**DUT (Deoxyuridine 5'-triphosphate nucleotidohydrolase), Sus scrofa**

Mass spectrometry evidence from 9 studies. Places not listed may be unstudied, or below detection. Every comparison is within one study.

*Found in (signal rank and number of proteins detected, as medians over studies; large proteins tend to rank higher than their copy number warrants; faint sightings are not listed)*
- liver; rank 1800 of 5600 (1 study)
- heart; rank 1500 of 2400 (1 study)
- anterior pituitary cells; rank 2600 of 6400 (1 study)
- skeletal muscle; rank 1900 of 3000 (1 study)
- pancreas; rank 3000 of 6500 (2 studies, 1700 to 4200)
- lung; rank 3200 of 6100 (1 study)
- pancreatic ductal organoids; rank 4400 of 8300 (1 study)
- caudate nucleus; rank 3600 of 5100 (1 study)

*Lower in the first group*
- born to hyperglycemic mothers vs born to normoglycemic mothers, in liver of 3-day-old wild-type piglets: 1.8× (n=9)